# Cavia porcellus NDUFA4L2 – Uncharacterized protein [A0A286X8J7]

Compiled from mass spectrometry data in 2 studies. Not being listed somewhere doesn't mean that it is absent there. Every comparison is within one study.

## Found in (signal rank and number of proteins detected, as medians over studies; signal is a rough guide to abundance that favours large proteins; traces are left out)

  sclera; #3500 of 6100 (1 study)
  choroid; #3900 of 6700 (1 study)

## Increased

  aortic constriction plus isoproterenol heart failure vs sham control — left ventricle free wall of guinea pig hearts — 2.1-fold (n=4)